OxoGdeHyase_C domain-containing protein (A0A5F4CVW0) in Canis lupus

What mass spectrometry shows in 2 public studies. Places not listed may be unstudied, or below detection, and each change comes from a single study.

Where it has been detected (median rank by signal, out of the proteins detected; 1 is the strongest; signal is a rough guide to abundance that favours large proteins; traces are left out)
mammary tumor [no. 750 of 2000 (1 study)]

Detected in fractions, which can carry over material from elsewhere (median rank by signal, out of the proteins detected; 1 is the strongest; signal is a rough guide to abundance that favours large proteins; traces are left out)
duodenum, mucus [no. 310 of 3300 (1 study)]
jejunum, mucus [no. 370 of 3500 (1 study)]
cecum, mucus [no. 410 of 2700 (1 study)]
ileum, mucus [no. 460 of 3100 (1 study)]
distal colon, mucus [no. 500 of 3600 (1 study)]
proximal colon, mucus [no. 520 of 3200 (1 study)]